== yqjD Uncharacterized protein YqjD in Escherichia coli [P64581] ==

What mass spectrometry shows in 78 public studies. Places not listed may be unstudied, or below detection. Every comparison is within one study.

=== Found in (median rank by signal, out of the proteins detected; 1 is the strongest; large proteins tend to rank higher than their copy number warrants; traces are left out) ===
  cultured cells (Escherichia coli with Escherichia phage hildybeyeler) [rank 100 of 2400 (1 study)]
  biofilm [rank 150 of 2100 (2 studies, 110 to 180)]
  adhered cells [rank 190 of 1000 (1 study)]
  cultured cells (Escherichia coli with Piromyces finnis) [rank 300 of 1600 (1 study)]
  cultured cells [rank 360 of 1700 (61 studies, middle half 200 to 500)]
  cultured cells (Escherichia coli with Eggerthella lenta) [rank 330 of 1300 (1 study)]
  cultured cells (Escherichia coli with Escherichia virus T7) [rank 600 of 2700 (1 study)]

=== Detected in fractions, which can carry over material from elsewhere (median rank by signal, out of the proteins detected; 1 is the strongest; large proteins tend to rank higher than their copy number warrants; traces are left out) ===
  cultured cells, Tris/Triton X-100-soluble fraction [rank 10 of 820 (1 study)]
  cultured cells, membrane vesicles, gradient fraction 4 [rank 35 of 2000 (1 study)]
  cultured cells, insoluble fraction [rank 64 of 2000 (2 studies, 61 to 67)]
  cultured cells, membranes [rank 64 of 1600 (2 studies, 24 to 100)]
  cultured cells, membrane vesicles, gradient fraction 3 [rank 74 of 1600 (1 study)]
  cultured cells, membrane vesicles, gradient fraction 5 [rank 91 of 2000 (1 study)]
  cultured cells, soluble high molecular weight fraction [rank 90 of 1800 (1 study)]
  cultured cells, membrane vesicles, gradient fraction 2 [rank 75 of 760 (1 study)]
  cultured cells, 50S ribosomal subunits [rank 69 of 560 (1 study)]
  cultured cells, membrane vesicles, gradient fraction 6 [rank 160 of 2000 (1 study)]
  cultured cells, Tris/SDS-soluble fraction [rank 94 of 650 (1 study)]
  cultured cells, membrane vesicles, gradient fraction 11 [rank 160 of 1900 (1 study)]
  cultured cells, outer membrane vesicles [rank 61 of 210 (1 study)]
  colony biofilm, outer membrane and extracellular matrix [rank 110 of 610 (1 study)]
  cultured cells, membrane vesicles, gradient fraction 7 [rank 210 of 2000 (1 study)]
  cultured cells, 40S particles [rank 190 of 1000 (1 study)]
  cultured cells, extracellular vesicles [rank 170 of 580 (1 study)]
  cultured cells, ribosomes [rank 180 of 660 (1 study)]
  cultured cells, 50S ribosomal particles [rank 230 of 860 (1 study)]
  cultured cells, membrane vesicles, gradient fraction 8 [rank 350 of 2000 (1 study)]
  cultured cells, 20S particles [rank 280 of 1100 (1 study)]
  cultured cells, inclusion bodies [rank 310 of 1100 (1 study)]
  cultured cells, protein aggregates [rank 580 of 2400 (1 study)]
  cultured cells, soluble fraction [rank 590 of 2100 (1 study)]

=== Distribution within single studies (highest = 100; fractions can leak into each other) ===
  fractions of cultured cells: membrane vesicles, gradient fraction 4 100, membrane vesicles, gradient fraction 3 60, membrane vesicles, gradient fraction 5 51, membrane vesicles, gradient fraction 2 46, down to membrane vesicles, gradient fraction 8 17
  fractions of cultured cells: Tris/Triton X-100-soluble fraction 100, Tris/SDS-soluble fraction 13, Tris-soluble fraction 2

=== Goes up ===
  valine added vs no addition, editing-deficient IleRS with clpB deletion — Escherichia coli K-12 cells — 1.6-fold (n=4)
  norvaline added vs no addition, editing-deficient IleRS with clpB deletion — Escherichia coli K-12 cells — 1.8-fold (n=4)
  periplasmic hGH production (PhoA signal peptide) vs empty vector — Escherichia coli W3110 Δrha cells carrying a rhamnose-inducible expression vector, grown in LB — 2.1-fold (n=3)
  exponential phase vs lag phase — Escherichia coli K-12 DH5α cells grown in M9LB medium — 1.7-fold (n=3)
  Resc4 expression vs natural metC expression — soluble fraction of E. coli delta metC cells grown in minimal medium to stationary phase — 2.3-fold (n=3)

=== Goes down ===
  dnaKJ deletion vs wild type — Escherichia coli MG1655 cells grown in LB — 4.4-fold (n=2)
  dnaKJ and lon deletion vs wild type — Escherichia coli MG1655 cells grown in LB — 4.9-fold (n=2)
  90 min outgrowth vs stationary phase (0 min) — Escherichia coli K-12 cells growing in LB — 2.6-fold (n=2)
  hfq deletion vs wild type — Escherichia coli K-12 MG1655 cells grown in Gutnick minimal medium and nitrogen-starved for 24 h — 3-fold (n=3)
  nitroxoline-resistant mutant M10 vs wild type — Escherichia coli ATCC 25922 grown to early stationary phase in Mueller-Hinton broth — 1.5-fold (n=4)
  tusA deletion vs wild type — Escherichia coli BW25113 cells grown anaerobically in LB with nitrate — 2.7-fold (n=3)
  mnmA deletion vs wild type — Escherichia coli BW25113 cells grown anaerobically in LB with nitrate — 2-fold (n=3)
  0.95 mM glyphosate from start (chronic) vs vehicle control — Escherichia coli K-12 MG1655 cultures in minimal medium — 1.8-fold (n=3)
  evolved K4Me2 vs K4e parental strain, during mevalonate production — engineered formatotrophic Escherichia coli K4 strains carrying the mevalonate pathway plasmid — 2.1-fold (n=4)
  evolved K4Me2 vs K4e parental strain — engineered formatotrophic Escherichia coli K4 strains — 1.7-fold (n=3)
  glucose plus casamino acids vs glucose only, strain LY177 — Escherichia coli cells grown in M9 minimal medium — 1.7-fold (n=3)

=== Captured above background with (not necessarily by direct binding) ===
  Ap4A photoaffinity probe with UV vs beads only — streptavidin pull-downs from wild-type Escherichia coli cell lysate — 4.7-fold (n=3)
  Ap4A photoaffinity probe vs control compound con-1 — streptavidin pull-downs from wild-type Escherichia coli cell lysate — 5.8-fold (n=3)
  PL5 probe enrichment vs DMSO — probe-labelled proteins enriched from live Escherichia coli K12 ΔpdxJ cells — 2.3-fold (n=3)
  PL6 probe enrichment vs DMSO — probe-labelled proteins enriched from live Escherichia coli K12 ΔpdxJ cells — 3.2-fold (n=3)
  PL7 probe enrichment vs DMSO — probe-labelled proteins enriched from live Escherichia coli K12 ΔpdxJ cells — 2.6-fold (n=3)
  PL8 probe enrichment vs DMSO — probe-labelled proteins enriched from live Escherichia coli K12 ΔpdxJ cells — 3.2-fold (n=3)

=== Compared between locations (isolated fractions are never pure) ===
  Tris/Triton X-100-soluble fraction vs Tris-soluble fraction — Escherichia coli K-12 MG1655 cells grown in LB to early stationary phase — 67-fold higher (n=3)
  Tris/SDS-soluble fraction vs Tris-soluble fraction — Escherichia coli K-12 MG1655 cells grown in LB to early stationary phase — 5.3-fold higher (n=3)